LOC100793282 – Proteasome subunit alpha type in Glycine max [I1KKK0]

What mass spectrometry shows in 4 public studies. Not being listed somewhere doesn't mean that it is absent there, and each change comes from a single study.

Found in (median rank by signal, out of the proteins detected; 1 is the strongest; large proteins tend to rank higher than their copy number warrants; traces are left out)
- alternative protein food — no. 570 of 4300 (1 study)
- leaf — no. 930 of 7200 (1 study)
- radicle — no. 970 of 3100 (1 study)
- root — no. 1400 of 5500 (1 study)